# Mus musculus Prox1 (Prospero homeobox protein 1)

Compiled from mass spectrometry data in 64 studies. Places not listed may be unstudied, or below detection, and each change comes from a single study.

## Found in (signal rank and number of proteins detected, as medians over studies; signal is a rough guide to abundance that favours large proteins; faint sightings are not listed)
• MIN6 cells [no. 1600 of 8300 (1 study)]
• cardiac outflow tract [no. 1600 of 6200 (1 study)]
• lens [no. 1500 of 3100 (2 studies, 1100 to 1900)]
• dentate gyrus granule cell layer [no. 1700 of 3700 (1 study)]
• retina [no. 2100 of 5800 (5 studies, 840 to 3900)]
• lens fiber cells [no. 1400 of 2300 (1 study)]
• hepatocytes [no. 3100 of 6600 (3 studies, 1800 to 3800)]
• liver [no. 3100 of 6000 (37 studies, middle half 2700 to 3700)]
• pancreatic epithelial cells [no. 3000 of 5400 (1 study)]
• neural retina [no. 4000 of 6200 (2 studies, 3100 to 4900)]
• brain [no. 4400 of 7100 (2 studies, 2800 to 6100)]
• Hepa 1-6 cells [no. 4800 of 7800 (1 study)]
• hippocampus [no. 4600 of 7200 (2 studies, 4400 to 4900)]
• kidney [no. 6900 of 11000 (1 study)]

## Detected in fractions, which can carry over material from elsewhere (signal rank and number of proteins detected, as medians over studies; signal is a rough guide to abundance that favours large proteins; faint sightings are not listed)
• liver, pericentric heterochromatin [no. 130 of 2100 (1 study)]
• liver, nucleus [no. 420 of 2800 (1 study)]
• liver, nuclear extract [no. 1900 of 6500 (1 study)]

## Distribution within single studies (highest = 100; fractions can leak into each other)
• late 2-cell embryo 100, late 1-cell embryo 85, MII oocytes 8
• liver 100, brain 22, kidney 17

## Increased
• late 1-cell embryos vs MII oocytes, in late 1-cell embryos of B6D2F1 mice vs metaphase II oocytes of B6D2F1 mice: 11x (n=2)
• postnatal day 5 vs day 2, in oocytes isolated from mouse ovaries: 3.1x (n=6)

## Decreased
• DSS colitis day 38 vs healthy, in decellularized extracellular matrix of colon from mice: 2.8x (n=5)
• Lrrc58 siRNA B vs scramble siRNA, in primary hepatocytes isolated from mouse liver, cultured: 1.4x (n=5)
• postnatal day 1 vs embryonic day 15.5, wild type, in whole lenses of postnatal day 1 C57BL/6J mice vs whole lenses of embryonic day 15.5 C57BL/6J mice: 1.4x (n=3)
• liver-specific Lonp1 knockout vs wild type, in liver of mice: 1.9x (n=3)
• 24 h 2D culture of primary hepatocytes vs whole liver, in primary hepatocytes isolated from liver of adult male C57BL/6NTac mice and 2D-cultured vs liver of adult male C57BL/6NTac mice: 3.4x (n=8)

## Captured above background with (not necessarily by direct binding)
• BirA*-LSD1 pull-down vs BirA*-NLS, retinoic acid for 66 h, in streptavidin pull-downs from mouse embryonic stem cells stably expressing BirA* fusion proteins: 15x (n=4)
• GR ChIP vs IgG ChIP, high-fat diet, in anti-GR chromatin pull-downs from liver of mice on a high-fat diet vs anti-IgG chromatin pull-downs from liver of mice on a high-fat diet: quantified only in HF GR (n=3)
• BMAL1 pull-down vs IgG control, ZT7, in chromatin immunoprecipitates from formaldehyde-crosslinked liver of C57BL/6N mice: 2.7x (n=4)
• CLOCK pull-down vs IgG control, ZT7, in chromatin immunoprecipitates from formaldehyde-crosslinked liver of C57BL/6N mice: 3x (n=4)
• PROX1 pull-down vs IgG control, with benzonase, in benzonase-treated chromatin immunoprecipitates from formaldehyde-crosslinked liver of C57BL/6N mice: 18x (n=4)
• PROX1 pull-down vs IgG control, in chromatin immunoprecipitates from formaldehyde-crosslinked liver of C57BL/6N mice: 180x (n=4)
• GST-Zfp697 pull-down vs GST alone, in GST pull-downs from nuclear extracts of livers of adult male C57BL/6N mice: quantified only in GST-Zfp697 (n=3)
• PROX1 pull-down vs control IgG, in anti-PROX1 and control IgG chromatin pull-downs from crosslinked nuclear extracts of liver of adult C57BL/6N mice: 290x (n=4)

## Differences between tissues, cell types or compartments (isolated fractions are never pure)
• dentate gyrus granule cells vs CA pyramidal cells, in Mus musculus: 21x higher (n=2)
• kidney vs liver, ZT4, in Mus musculus nuclear extract: 13x lower (n=3)
• kidney vs liver, ZT7, in Mus musculus nuclear extract: 37x lower (n=3)
• liver vs brain, in Mus musculus: 4.5x higher (n=2)
• lung vs liver, ZT7, in Mus musculus nuclear extract: quantified only in Liver ZT7 (n=3)
• lung vs liver, ZT10, in Mus musculus nuclear extract: quantified only in Liver ZT10 (n=3)